## AP1B1 AP complex subunit beta in Cavia porcellus

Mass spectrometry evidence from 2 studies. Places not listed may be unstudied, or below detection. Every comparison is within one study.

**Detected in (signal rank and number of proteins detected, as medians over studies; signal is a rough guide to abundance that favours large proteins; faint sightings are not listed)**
  retina | rank 730 of 6600 (1 study)
  choroid | rank 890 of 6700 (1 study)
  sclera | rank 1000 of 6100 (1 study)
  cochlea | rank 750 of 1300 (1 study)